Ctrc Chymotrypsin-C, Mus musculus [Q3SYP2]

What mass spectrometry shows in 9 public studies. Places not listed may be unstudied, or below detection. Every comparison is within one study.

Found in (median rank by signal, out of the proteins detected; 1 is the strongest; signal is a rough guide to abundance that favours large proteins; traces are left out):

feces; no. 48 of 990 (1 study)
feces (microbial community with Mus musculus); no. 66 of 680 (1 study)
pancreatic islets; no. 1100 of 4100 (2 studies, 440 to 1800)
pancreas; no. 2000 of 4800 (4 studies, 310 to 4400)

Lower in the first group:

Usp30 knockout vs wild type, both restimulated with anti-CD3 for 4.5 h [in vitro activated cytotoxic T lymphocytes from mouse, maintained in IL-2]: 2.2x (n=4)
cerulein-induced acute pancreatitis vs sham [pancreas of mice]: 3.1x (n=6)